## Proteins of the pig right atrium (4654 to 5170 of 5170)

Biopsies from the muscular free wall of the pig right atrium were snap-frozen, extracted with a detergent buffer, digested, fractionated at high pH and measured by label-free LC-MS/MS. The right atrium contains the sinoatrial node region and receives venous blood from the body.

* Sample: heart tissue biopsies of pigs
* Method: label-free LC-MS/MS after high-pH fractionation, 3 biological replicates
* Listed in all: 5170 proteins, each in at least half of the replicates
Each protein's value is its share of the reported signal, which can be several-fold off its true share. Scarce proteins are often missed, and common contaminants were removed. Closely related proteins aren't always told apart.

gene_name	protein	abundance (ppm)
PPIL2	peptidylprolyl isomerase (cyclophilin)-like 2	2.1
GLYCTK	glycerate kinase	2.1
NAT10	N-acetyltransferase 10 (GCN5-related)	2.1
LACE1	Uncharacterized protein	2.1
ENSSSCG00000002545	zinc finger, FYVE domain containing 21	2.1
ENSSSCG00000022313		2.1
PLIN5	perilipin 5	2.1
RGCC	regulator of cell cycle	2.1
NCBP1		2.1
ENSSSCG00000013780	trans-2,3-enoyl-CoA reductase	2.1
B3GLCT	beta 1,3-galactosyltransferase-like	2.1
ENSSSCG00000005113	protein phosphatase 2, regulatory subunit B, epsilon isoform	2.1
C6H16orf80	cilia and flagella associated protein 20	2
ENSSSCG00000024033	Uncharacterized protein	2
FADS3	Sus scrofa fatty acid desaturase 3 (FADS3), mRNA.	2
KIAA1217		2
ENSSSCG00000023626	Uncharacterized protein	2
PPCDC	phosphopantothenoylcysteine decarboxylase	2
PLEKHA5	Uncharacterized protein	2
TOE1	target of EGR1, member 1 (nuclear)	2
PFKFB2	6-phosphofructo-2-kinase/fructose-2,6-biphosphatase 2	2
ADGRL2	latrophilin 2	2
TMOD2	tropomodulin 2 (neuronal)	2
EIF4EBP1	eukaryotic translation initiation factor 4E binding protein 1	2
ENSSSCG00000023047	Uncharacterized protein	2
SAP130	Sin3A-associated protein, 130kDa	2
CTSH	Pro-cathepsin H	2
CDK4	Cyclin-dependent kinase 4	2
GNA14	Sus scrofa guanine nucleotide binding protein (G protein), alpha 14 (GNA14), mRNA.	2
DAB2IP	DAB2 interacting protein	2
ZNF24	zinc finger protein 24	2
ENSSSCG00000004560	Uncharacterized protein	2
B3GNT2	Uncharacterized protein	2
ENSSSCG00000022258	Uncharacterized protein	2
ENSSSCG00000002853	chromosome 19 open reading frame 12	2
ENSSSCG00000026218	factor interacting with PAPOLA and CPSF1	2
DGKA	Sus scrofa diacylglycerol kinase, alpha 80kDa (DGKA), mRNA.	2
RFC3	replication factor C (activator 1) 3, 38kDa	2
FAM20B	family with sequence similarity 20, member B	2
RPL7L1	Large ribosomal subunit protein uL30	2
PLPP7	phosphatidic acid phosphatase type 2 domain containing 3	2
ENSSSCG00000027552	Uncharacterized protein	2
RNASEH1	ribonuclease H1	2
DDX50	DEAD (Asp-Glu-Ala-Asp) box polypeptide 50	2
DHPS	deoxyhypusine synthase	2
SMG9	SMG9 nonsense mediated mRNA decay factor	2
TUBGCP6	tubulin, gamma complex associated protein 6	2
CALCRL	Sus scrofa calcitonin receptor-like (CALCRL), mRNA.	2
ZNF706	zinc finger protein 706	2
ENSSSCG00000021469	Uncharacterized protein	2
ENSSSCG00000004693	Uncharacterized protein	2
MTHFD2L	methylenetetrahydrofolate dehydrogenase (NADP+ dependent) 2-like	2
TEAD1	TEA domain family member 1 (SV40 transcriptional enhancer factor)	2
ENSSSCG00000022438	Uncharacterized protein	1.9
AP3S2	adaptor-related protein complex 3, sigma 2 subunit	1.9
USP11	ubiquitin specific peptidase 11	1.9
PTPN2	protein tyrosine phosphatase, non-receptor type 2	1.9
BUD23	Williams Beuren syndrome chromosome region 22	1.9
ITIH5	Uncharacterized protein	1.9
STX2	syntaxin 2	1.9
ENSSSCG00000015664	CD55 molecule, decay accelerating factor for complement (Cromer blood group)	1.9
ISPD	Uncharacterized protein	1.9
MAP3K5	Uncharacterized protein	1.9
ARID4B	AT rich interactive domain 4B (RBP1-like)	1.9
ARAP3	ArfGAP with RhoGAP domain, ankyrin repeat and PH domain 3	1.9
INA	internexin neuronal intermediate filament protein, alpha	1.9
RAPGEF1	Rap guanine nucleotide exchange factor (GEF) 1	1.9
ENSSSCG00000026327	Uncharacterized protein	1.9
SIRT4	sirtuin 4	1.9
HMGN3	high mobility group nucleosomal binding domain 3	1.9
HIC1		1.9
TRMT1L	tRNA methyltransferase 1 homolog (S. cerevisiae)-like	1.9
ENSSSCG00000026220	coiled-coil domain containing 8	1.9
ARID1A	AT rich interactive domain 1A (SWI-like)	1.9
ENSSSCG00000024989	raftlin, lipid raft linker 1	1.9
ENSSSCG00000022852	Uncharacterized protein	1.9
TRIO	Uncharacterized protein	1.9
ENSSSCG00000002505	poly(A) polymerase alpha	1.9
ENSSSCG00000023369	methionine sulfoxide reductase B1	1.9
PPP4R3A	SMEK homolog 1, suppressor of mek1 (Dictyostelium)	1.9
AFAP1L1	actin filament associated protein 1-like 1	1.9
CD200	CD200 molecule	1.9
RALGAPA1	Ral GTPase-activating protein subunit alpha-1	1.9
ENSSSCG00000030621	Uncharacterized protein	1.9
ENSSSCG00000025800	Uncharacterized protein	1.9
SSSCA1	Uncharacterized protein	1.9
QTRT1	queuine tRNA-ribosyltransferase 1	1.9
ARL1	Sus scrofa ADP-ribosylation factor-like 1 (ARL1), mRNA.	1.9
MTFMT	mitochondrial methionyl-tRNA formyltransferase	1.9
ADGRA2	G protein-coupled receptor 124	1.9
TOR1B	Uncharacterized protein	1.9
NEO1	neogenin 1	1.9
NEMF	nuclear export mediator factor	1.9
MLF2	Uncharacterized protein	1.9
MPP5	membrane protein, palmitoylated 5 (MAGUK p55 subfamily member 5)	1.9
DPY19L1	dpy-19-like 1 (C. elegans)	1.8
ENSSSCG00000021199	Uncharacterized protein	1.8
DICER1	dicer 1, ribonuclease type III	1.8
ENSSSCG00000022673	Uncharacterized protein	1.8
EVI5	Uncharacterized protein	1.8
ENSSSCG00000006024	estrogen receptor binding site associated, antigen, 9	1.8
C1orf21	chromosome 1 open reading frame 21	1.8
MORF4L2	mortality factor 4 like 2	1.8
METTL13	methyltransferase like 13	1.8
SPART	Uncharacterized protein	1.8
NRP2	Uncharacterized protein	1.8
FKBP14	FK506 binding protein 14, 22 kDa	1.8
TOM1L1	target of myb1 (chicken)-like 1	1.8
AGAP3	ArfGAP with GTPase domain, ankyrin repeat and PH domain 3	1.8
ACSL6	acyl-CoA synthetase long-chain family member 6	1.8
CAB39L	calcium binding protein 39-like	1.8
PTPN12	protein tyrosine phosphatase, non-receptor type 12	1.8
ATG2B	Sus scrofa ATG2 autophagy related 2 homolog B (S. cerevisiae) (ATG2B), mRNA.	1.8
ENSSSCG00000023179	Uncharacterized protein	1.8
METTL15	methyltransferase like 15	1.8
CA8	carbonic anhydrase VIII	1.8
ENSSSCG00000005982	WDYHV motif containing 1	1.8
ENSSSCG00000017833	Uncharacterized protein	1.8
PWP1	PWP1 homolog (S. cerevisiae)	1.8
INPP5F	Uncharacterized protein	1.8
TRIM32	Uncharacterized protein	1.8
ENSSSCG00000029922	Nucleolar GTP-binding protein 1	1.8
RUFY3	RUN and FYVE domain containing 3	1.8
ZNF629	Uncharacterized protein	1.8
ATL1	Uncharacterized protein	1.8
FBLL1	fibrillarin-like 1	1.8
CIC	capicua transcriptional repressor	1.8
FGD5	FYVE, RhoGEF and PH domain containing 5	1.8
PTPN23		1.8
BMP2K	BMP2 inducible kinase	1.8
UBA7	ubiquitin-like modifier activating enzyme 7	1.8
MCM4	minichromosome maintenance complex component 4	1.8
ART4	Sus scrofa ADP-ribosyltransferase 4 (Dombrock blood group) (ART4), mRNA.	1.8
ASB15	ankyrin repeat and SOCS box containing 15	1.8
DHRS1	dehydrogenase/reductase (SDR family) member 1	1.8
ENSSSCG00000007755	integrin, alpha X (complement component 3 receptor 4 subunit)	1.7
MKL2	Uncharacterized protein	1.7
RRM2B	ribonucleotide reductase M2 B (TP53 inducible)	1.7
ENSSSCG00000027209	Uncharacterized protein	1.7
UBAP1	Uncharacterized protein	1.7
ENSSSCG00000021013	Uncharacterized protein	1.7
CLN5	ceroid-lipofuscinosis, neuronal 5	1.7
ERAL1		1.7
RRS1	RRS1 ribosome biogenesis regulator homolog (S. cerevisiae)	1.7
CAPN7	Sus scrofa calpain 7 (CAPN7), mRNA.	1.7
EXOSC3	exosome component 3	1.7
ICAM-2	intercellular adhesion molecule 2	1.7
TCP11L1	t-complex 11, testis-specific-like 1	1.7
MASP1	Sus scrofa mannan-binding lectin serine peptidase 1 (C4/C2 activating component of Ra-reactive factor) (MASP1), mRNA.	1.7
ELMO2	engulfment and cell motility 2	1.7
TMEM245	transmembrane protein 245	1.7
AHCYL2	adenosylhomocysteinase-like 2	1.7
ENSSSCG00000022453	Uncharacterized protein	1.7
LIX1L	Lix1 homolog (chicken) like	1.7
ENSSSCG00000021102	macrophage erythroblast attacher	1.7
ABCB1	Uncharacterized protein	1.7
AAAS	achalasia, adrenocortical insufficiency, alacrimia	1.7
ALG11	ALG11, alpha-1,2-mannosyltransferase	1.7
ENSSSCG00000024182	TNFRSF1A-associated via death domain	1.7
CPT1A	carnitine palmitoyltransferase 1A (liver)	1.7
ENSSSCG00000027173	Uncharacterized protein	1.7
COL12A1	collagen, type IX, alpha 3	1.7
DACH1	Uncharacterized protein	1.7
RSC1A1	regulatory solute carrier protein, family 1, member 1	1.7
ENSSSCG00000028413	tetratricopeptide repeat domain 9C	1.7
GAMT	guanidinoacetate N-methyltransferase	1.7
MARK2	MAP/microtubule affinity-regulating kinase 2	1.7
PHACTR2	Uncharacterized protein	1.7
GUCY1B3	guanylate cyclase 1, soluble, beta 3	1.7
TMED3	transmembrane emp24 protein transport domain containing 3	1.7
EXOSC8	exosome component 8	1.7
XRN1	5-3 exoribonuclease 1	1.7
NCOR1	Uncharacterized protein	1.7
ENSSSCG00000003647	Uncharacterized protein	1.6
ZFX	Zinc finger X-chromosomal protein	1.6
ENSSSCG00000026772	Uncharacterized protein	1.6
EXOSC2	exosome component 2	1.6
PDPK1	3-phosphoinositide dependent protein kinase 1	1.6
PTCD2	pentatricopeptide repeat domain 2	1.6
ENSSSCG00000024952	Uncharacterized protein	1.6
WDR41	WD repeat domain 41	1.6
PLCD3	phospholipase C, delta 3	1.6
KCMF1	potassium channel modulatory factor 1	1.6
TRAF2	TNF receptor-associated factor 2	1.6
C10orf76	chromosome 10 open reading frame 76	1.6
SLC6A2	solute carrier family 6 (neurotransmitter transporter), member 2	1.6
ENSSSCG00000017639	suppressor of Ty 4 homolog 1 (S. cerevisiae)	1.6
PPL	periplakin	1.6
POU2F1	POU class 2 homeobox 1	1.6
ENSSSCG00000011558	jagunal homolog 1 (Drosophila)	1.6
NXN	nucleoredoxin	1.6
PAPLN		1.6
BLOC1S2	biogenesis of lysosomal organelles complex-1, subunit 2	1.6
NOB1	NIN1/RPN12 binding protein 1 homolog (S. cerevisiae)	1.6
IGHMBP2	immunoglobulin mu binding protein 2	1.6
SACS		1.6
PES1	Sus scrofa pescadillo homolog 1, containing BRCT domain (zebrafish) (PES1), mRNA.	1.6
ENSSSCG00000022860	SAM and SH3 domain containing 1	1.6
BUD31	BUD31 homolog (S. cerevisiae)	1.6
PRKD2	protein kinase D2	1.6
PCIF1	PDX1 C-terminal inhibiting factor 1	1.6
PLPP6	phosphatidic acid phosphatase type 2 domain containing 2	1.6
ENSSSCG00000026054	Uncharacterized protein	1.6
ENSSSCG00000021553	catenin, beta like 1	1.6
CCDC80	coiled-coil domain containing 80	1.6
ANKRD44	ankyrin repeat domain 44	1.6
NUDT14	Uncharacterized protein	1.6
GUCY1A2	guanylate cyclase 1, soluble, alpha 2	1.6
METTL17	methyltransferase like 17	1.6
ENSSSCG00000011209	ubiquitin-conjugating enzyme E2E 2	1.6
SIKE1	suppressor of IKBKE 1	1.6
CDR2L	cerebellar degeneration-related protein 2-like	1.6
C19orf47	chromosome 19 open reading frame 47	1.5
PI16	peptidase inhibitor 16	1.5
RNF207	ring finger protein 207	1.5
SELENOS	Selenoprotein S	1.5
ENSSSCG00000006351	Purkinje cell protein 4 like 1	1.5
P3H4	leprecan-like 4	1.5
FUK	fucokinase	1.5
RCC1L	Williams-Beuren syndrome chromosome region 16	1.5
ETV6	ets variant 6	1.5
RABEPK	Rab9 effector protein with kelch motifs	1.5
NBN	nibrin	1.5
ENSSSCG00000029076	Uncharacterized protein	1.5
IRF9	interferon regulatory factor 9	1.5
ENSSSCG00000026982		1.5
FGGY		1.5
STARD10	StAR-related lipid transfer (START) domain containing 10	1.5
NCK2	Sus scrofa NCK adaptor protein 2 (NCK2), mRNA.	1.5
TMEM38B	transmembrane protein 38B	1.5
C5H12orf45	chromosome 12 open reading frame 45	1.5
UBE2B	ubiquitin-conjugating enzyme E2A	1.5
CHKB		1.5
PDK4	Sus scrofa pyruvate dehydrogenase kinase, isozyme 4 (PDK4), nuclear gene encoding mitochondrial protein, mRNA.	1.5
RSRC2	arginine/serine-rich coiled-coil 2	1.5
GIGYF2		1.5
NF2	neurofibromin 2 (merlin)	1.5
USP2	Ubiquitin carboxyl-terminal hydrolase	1.5
ENSSSCG00000029301	transcription elongation factor A (SII), 3	1.5
SDC4	Syndecan-4	1.5
THUMPD3		1.5
SCAF11	SR-related CTD-associated factor 11	1.5
MAPK8		1.5
RAB3IL1	RAB3A interacting protein (rabin3)-like 1	1.5
ENSSSCG00000021050	Uncharacterized protein	1.5
KIDINS220		1.5
ENSSSCG00000004972	Uncharacterized protein	1.5
SH3BP5L	SH3-binding domain protein 5-like	1.5
GGACT	gamma-glutamylamine cyclotransferase	1.5
WIZ	widely interspaced zinc finger motifs	1.5
ENSSSCG00000002875	programmed cell death 2-like	1.4
MICAL2		1.4
ENSSSCG00000030357	Uncharacterized protein	1.4
MTMR1	myotubularin related protein 1	1.4
ENSSSCG00000026638	Sus scrofa B-cell CLL/lymphoma 10 (BCL10), mRNA.	1.4
FHOD1	formin homology 2 domain containing 1	1.4
RPS6KA1	ribosomal protein S6 kinase, 90kDa, polypeptide 1	1.4
TACC1	transforming, acidic coiled-coil containing protein 1	1.4
THOC6	THO complex 6 homolog (Drosophila)	1.4
ZFAND2B	zinc finger, AN1-type domain 2B	1.4
HSF1	heat shock transcription factor 1	1.4
CHUK	Sus scrofa conserved helix-loop-helix ubiquitous kinase (CHUK), mRNA.	1.4
CRELD2	cysteine-rich with EGF-like domains 2	1.4
PLEKHA1	pleckstrin homology domain containing, family A (phosphoinositide binding specific) member 1	1.4
ENSSSCG00000025905	family with sequence similarity 103, member A1	1.4
ENSSSCG00000008211	threonine synthase-like 2 (S. cerevisiae)	1.4
BTBD1	BTB (POZ) domain containing 1	1.4
MFF		1.4
P3H3	leprecan-like 2	1.4
USF2	Uncharacterized protein	1.4
ENSSSCG00000024753	zinc finger, CCCH-type with G patch domain	1.4
PAG1	phosphoprotein membrane anchor with glycosphingolipid microdomains 1	1.4
PJA2	Uncharacterized protein	1.4
DYNC1I1	dynein, cytoplasmic 1, intermediate chain 1	1.4
WDR11	Uncharacterized protein	1.4
IGFALS	Sus scrofa insulin-like growth factor binding protein, acid labile subunit (IGFALS), mRNA.	1.3
MYO1E	myosin IE	1.3
IMPDH1	IMP (inosine 5-monophosphate) dehydrogenase 1	1.3
NARS2	asparaginyl-tRNA synthetase 2, mitochondrial (putative)	1.3
NFKBIB	nuclear factor of kappa light polypeptide gene enhancer in B-cells inhibitor, beta	1.3
OLFML2A	olfactomedin-like 2A	1.3
ARL15	ADP-ribosylation factor-like 15	1.3
CA14	carbonic anhydrase XIV	1.3
MORF4L1	mortality factor 4 like 1	1.3
BCAR1	breast cancer anti-estrogen resistance 1	1.3
ENSSSCG00000023251	Uncharacterized protein	1.3
PHAX	phosphorylated adaptor for RNA export	1.3
WFDC1	WAP four-disulfide core domain 1	1.3
TEK	TEK tyrosine kinase, endothelial	1.3
BLNK	B-cell linker	1.3
JAG1	Delta-like protein	1.3
RNF40	ring finger protein 40, E3 ubiquitin protein ligase	1.3
DHX8	DEAH (Asp-Glu-Ala-His) box polypeptide 8	1.3
ENSSSCG00000013631	transmembrane emp24 protein transport domain containing 1	1.3
CD180	Sus scrofa CD180 molecule (CD180), mRNA.	1.3
RBKS	ribokinase	1.3
VPS39	vacuolar protein sorting 39 homolog (S. cerevisiae)	1.3
ENSSSCG00000002758	peptide deformylase (mitochondrial)	1.3
RHOQ	Uncharacterized protein	1.3
RECK	reversion-inducing-cysteine-rich protein with kazal motifs	1.3
SP1	Sp1 transcription factor	1.3
SLC35B2	solute carrier family 35 (adenosine 3-phospho 5-phosphosulfate transporter), member B2	1.3
TSPAN31	tetraspanin 31	1.3
R3HDM2	Uncharacterized protein	1.3
ARHGAP29	Uncharacterized protein	1.3
ENSSSCG00000009430	A kinase (PRKA) anchor protein 11	1.3
ENSSSCG00000006996		1.3
SYN1	Sus scrofa synapsin I (SYN1), mRNA.	1.3
RBM12B	RNA binding motif protein 12B	1.3
ADAM17		1.3
AKAP8L	A kinase (PRKA) anchor protein 8-like	1.3
RAB9A	RAB9A, member RAS oncogene family	1.2
ATN1	Uncharacterized protein	1.2
YOD1	YOD1 deubiquitinase	1.2
NF1	Uncharacterized protein	1.2
SBF2	Uncharacterized protein	1.2
CDK14		1.2
ENSSSCG00000028724	Uncharacterized protein	1.2
ADAL	adenosine deaminase-like	1.2
NEURL2	neuralized E3 ubiquitin protein ligase 2	1.2
FAM111B	family with sequence similarity 111, member B	1.2
ENSSSCG00000026885	Uncharacterized protein	1.2
PUM3	Uncharacterized protein	1.2
LDLRAP1	low density lipoprotein receptor adaptor protein 1	1.2
PPP1R1A	Uncharacterized protein	1.2
EXTL2	exostosin-like glycosyltransferase 2	1.2
ESRRA	estrogen-related receptor alpha	1.2
GCC2	GRIP and coiled-coil domain containing 2	1.2
ENSSSCG00000027828	Uncharacterized protein	1.2
MED21	mediator complex subunit 21	1.2
ZNF598	zinc finger protein 598	1.2
ENSSSCG00000024465	Uncharacterized protein	1.2
NSUN5	NOP2/Sun domain family, member 5	1.2
MTMR14	myotubularin related protein 14	1.2
ZBTB8OS	zinc finger and BTB domain containing 8 opposite strand	1.2
RCOR1	REST corepressor 1	1.2
C2CD2L	C2CD2-like	1.2
WDR73	WD repeat domain 73	1.2
NR2C2	nuclear receptor subfamily 2, group C, member 2	1.2
MEF2C	Sus scrofa myocyte enhancer factor 2C (MEF2C), mRNA.	1.2
RAB11FIP5	RAB11 family interacting protein 5 (class I)	1.2
LIPT2	Putative lipoyltransferase 2, mitochondrial	1.2
FMO1	Sus scrofa flavin containing monooxygenase 1 (FMO1), mRNA.	1.1
ENSSSCG00000026804	Uncharacterized protein	1.1
WIPF3	WAS/WASL interacting protein family, member 3	1.1
ENSSSCG00000025239		1.1
ENSSSCG00000029880	Uncharacterized protein	1.1
APAF1		1.1
BIRC6	baculoviral IAP repeat containing 6	1.1
POLE3	polymerase (DNA directed), epsilon 3, accessory subunit	1.1
SUMF2	sulfatase modifying factor 2	1.1
UBLCP1	ubiquitin-like domain containing CTD phosphatase 1	1.1
GALNT5	polypeptide N-acetylgalactosaminyltransferase 5	1.1
DHX57		1.1
PTPN9	protein tyrosine phosphatase, non-receptor type 9	1.1
GRIP2	glutamate receptor interacting protein 2	1.1
SLC25A29	solute carrier family 25 (mitochondrial carnitine/acylcarnitine carrier), member 29	1.1
TAF10	TAF10 RNA polymerase II, TATA box binding protein (TBP)-associated factor, 30kDa	1.1
UIMC1	ubiquitin interaction motif containing 1	1.1
TMEM2	Uncharacterized protein	1.1
COG4	Sus scrofa component of oligomeric golgi complex 4 (COG4), mRNA.	1.1
ENSSSCG00000006650	golgi phosphoprotein 3-like	1.1
SELK	Sus scrofa selenoprotein K (SELK), mRNA.	1.1
ITPKC	inositol-trisphosphate 3-kinase C	1.1
FAM207A	family with sequence similarity 207, member A	1.1
NUP160	Uncharacterized protein	1.1
POLD2	polymerase (DNA directed), delta 2, accessory subunit	1.1
ALG13	ALG13, UDP-N-acetylglucosaminyltransferase subunit	1.1
DHRS13	Uncharacterized protein	1.1
CDK18	cyclin-dependent kinase 18	1
PHC2	polyhomeotic homolog 2 (Drosophila)	1
C15orf48	chromosome 15 open reading frame 48	1
SGSH	Uncharacterized protein	1
MTERF3	mitochondrial transcription termination factor 3	1
CMTR1		1
SMPD4	sphingomyelin phosphodiesterase 4, neutral membrane (neutral sphingomyelinase-3)	1
SCAPER	S-phase cyclin A-associated protein in the ER	1
EIF4ENIF1	eukaryotic translation initiation factor 4E nuclear import factor 1	1
TNNT1	Sus scrofa troponin T type 1 (skeletal, slow) (TNNT1), mRNA.	1
ENSSSCG00000001370	Uncharacterized protein	1
PRKAG3	Sus scrofa protein kinase, AMP-activated, gamma 3 non-catalytic subunit (PRKAG3), mRNA.	1
FRYL	Uncharacterized protein	1
ELMOD2	ELMO/CED-12 domain containing 2	1
ENSSSCG00000017071	SAP30-like	1
TCF4	transcription factor 4	1
METTL14	methyltransferase like 14	1
ENSSSCG00000009285	Uncharacterized protein	1
ENSSSCG00000022590	G protein-coupled receptor, class C, group 5, member C	1
MBLAC2	metallo-beta-lactamase domain containing 2	1
SH3BP1	Uncharacterized protein	1
FAM126A	family with sequence similarity 126, member A	1
PDE6D	phosphodiesterase 6D, cGMP-specific, rod, delta	1
ARL6IP4	ADP-ribosylation factor-like 6 interacting protein 4	1
ALG5		1
APC	adenomatous polyposis coli	1
SLC4A3	solute carrier family 4 (anion exchanger), member 3	0.99
NMNAT1	Uncharacterized protein	0.99
ENSSSCG00000025237	Uncharacterized protein	0.99
PPHLN1	periphilin 1	0.99
ZEB1	zinc finger E-box binding homeobox 1	0.98
GALNS	galactosamine (N-acetyl)-6-sulfatase	0.98
RCHY1	ring finger and CHY zinc finger domain containing 1, E3 ubiquitin protein ligase	0.98
WDR70	WD repeat domain 70	0.98
DVL1	dishevelled segment polarity protein 1	0.97
EIF2C3	argonaute RISC catalytic component 3	0.97
ADGRL4	EGF, latrophilin and seven transmembrane domain containing 1	0.97
ENSSSCG00000005739	general transcription factor IIIC, polypeptide 5, 63kDa	0.97
ENSSSCG00000022718	Uncharacterized protein	0.97
ZFP91	Uncharacterized protein	0.96
VPS52	vacuolar protein sorting 52 homolog (S. cerevisiae)	0.95
ENSSSCG00000026368	cartilage associated protein	0.95
NCOA7	nuclear receptor coactivator 7	0.95
ACOT7	acyl-CoA thioesterase 7	0.95
DNMBP	dynamin binding protein	0.95
SH3PXD2A	SH3 and PX domains 2A	0.94
ENSSSCG00000026118	Uncharacterized protein	0.94
ENSSSCG00000009099	Uncharacterized protein	0.94
C11orf84	chromosome 11 open reading frame 84	0.94
ENSSSCG00000020790	myeloma overexpressed 2	0.93
CSNK1G3	casein kinase 1, gamma 3	0.93
ARFGEF2	ADP-ribosylation factor guanine nucleotide-exchange factor 2 (brefeldin A-inhibited)	0.92
MAP6	microtubule-associated protein 6	0.92
ZC3H7A	zinc finger CCCH-type containing 7A	0.92
PRRC2B		0.91
VRK2	vaccinia related kinase 2	0.91
ENSSSCG00000030317	Uncharacterized protein	0.91
RNASEH2C	ribonuclease H2, subunit C	0.9
FUT8	Sus scrofa fucosyltransferase 8 (alpha (1,6) fucosyltransferase) (FUT8), mRNA.	0.9
ZNF511	zinc finger protein 511	0.89
GTF3C3	general transcription factor IIIC, polypeptide 3, 102kDa	0.89
ABHD4	abhydrolase domain containing 4	0.89
DENND1A		0.89
MINK1	Uncharacterized protein	0.89
OSBPL8		0.88
NECTIN3	poliovirus receptor-related 3	0.88
CPEB4	cytoplasmic polyadenylation element binding protein 4	0.88
ENSSSCG00000020909	UPF2 regulator of nonsense transcripts homolog (yeast)	0.88
SPTLC2	serine palmitoyltransferase, long chain base subunit 2	0.88
SSRP1	structure specific recognition protein 1	0.87
PLEKHA7	pleckstrin homology domain containing, family A member 7	0.87
RBM5	RNA binding motif protein 5	0.86
TAB2	TGF-beta activated kinase 1/MAP3K7 binding protein 2	0.85
HPF1		0.85
IL33	interleukin 33	0.85
ATRX		0.84
ENSSSCG00000027793	phosphatidylglycerophosphate synthase 1	0.84
ENSSSCG00000003679	Uncharacterized protein	0.81
C7orf25	chromosome 7 open reading frame 25	0.8
ZNF143	zinc finger protein 143	0.8
PTPRA	protein tyrosine phosphatase, receptor type, A	0.79
KIAA0907		0.79
UBTD2	ubiquitin domain containing 2	0.79
ZC3H8	zinc finger CCCH-type containing 8	0.78
STC2	stanniocalcin 2	0.78
C6H1orf174	chromosome 1 open reading frame 174	0.77
RALBP1		0.77
TIMP2	Sus scrofa TIMP metallopeptidase inhibitor 2 (TIMP2), mRNA.	0.76
CRABP1	Sus scrofa cellular retinoic acid binding protein 1 (LOC100169745), mRNA.	0.75
MZB1	marginal zone B and B1 cell-specific protein	0.74
ENSSSCG00000000194		0.74
PAXBP1	PAX3 and PAX7 binding protein 1	0.73
PUSL1	pseudouridylate synthase-like 1	0.73
FEZ2	fasciculation and elongation protein zeta 2 (zygin II)	0.73
RPP38	ribonuclease P/MRP 38kDa subunit	0.72
SIN3B	SIN3 transcription regulator family member B	0.71
ENSSSCG00000020763		0.71
JAK1	Janus kinase 1	0.71
MID1	midline 1	0.7
ENSSSCG00000023418	Uncharacterized protein	0.7
ENSSSCG00000007454	zinc finger, MYND-type containing 8	0.7
DOCK1	Uncharacterized protein	0.7
TMEM9B	TMEM9 domain family, member B	0.7
IGF1R	Sus scrofa insulin-like growth factor 1 receptor (IGF1R), mRNA.	0.69
ENSSSCG00000024481	Uncharacterized protein	0.68
ENSSSCG00000014087	Uncharacterized protein	0.68
IFT27	intraflagellar transport 27	0.67
EFNA1	ephrin-A1	0.66
GBA2	glucosidase, beta (bile acid) 2	0.66
ABHD18	chromosome 4 open reading frame 29	0.66
ENSSSCG00000017746	coordinator of PRMT5, differentiation stimulator	0.66
ERO1B		0.65
TTI2	TELO2 interacting protein 2	0.65
ENSSSCG00000009583	Uncharacterized protein	0.64
SHE	Src homology 2 domain containing E	0.62
MEIS3	Meis homeobox 3	0.61
DOK7	Uncharacterized protein	0.6
PMF1	Sus scrofa polyamine-modulated factor 1 (PMF1), mRNA.	0.58
SAMD4B	Uncharacterized protein	0.58
GPATCH11	G patch domain containing 11	0.58
LOX	lysyl oxidase	0.58
RBFA	ribosome binding factor A (putative)	0.57
ENSSSCG00000015601	Uncharacterized protein	0.57
ENSSSCG00000002345	Uncharacterized protein	0.57
VWA5A	von Willebrand factor A domain containing 5A	0.57
THOC5	nipsnap homolog 1 (C. elegans)	0.53
GAB2	Uncharacterized protein	0.53
ENSSSCG00000020757	Uncharacterized protein	0.52
NCF4	neutrophil cytosolic factor 4, 40kDa	0.51
BECN1	beclin 1, autophagy related	0.5
PAQR9	progestin and adipoQ receptor family member IX	0.5
TOP2B	DNA topoisomerase 2	0.5
MARVELD1	MARVEL domain containing 1	0.49
CPNE5	copine V	0.49
ZER1	zyg-11 related, cell cycle regulator	0.49
THBD	thrombomodulin	0.47
DDX28	DEAD (Asp-Glu-Ala-Asp) box polypeptide 28	0.46
ARNT	aryl hydrocarbon receptor nuclear translocator	0.45
ENSSSCG00000023531	integrator complex subunit 4	0.45
QRICH2	glutamine rich 2	0.44
CCNT2	Uncharacterized protein	0.43
C17orf75	chromosome 17 open reading frame 75	0.39
RYBP	RING1 and YY1 binding protein	0.38
RHPN2	rhophilin, Rho GTPase binding protein 2	0.32
ANAPC7	anaphase promoting complex subunit 7	0.3
SAV1	salvador family WW domain containing protein 1	0.29
NEDD1	neural precursor cell expressed, developmentally down-regulated 1	0.28
ENSSSCG00000022470	Uncharacterized protein	0.26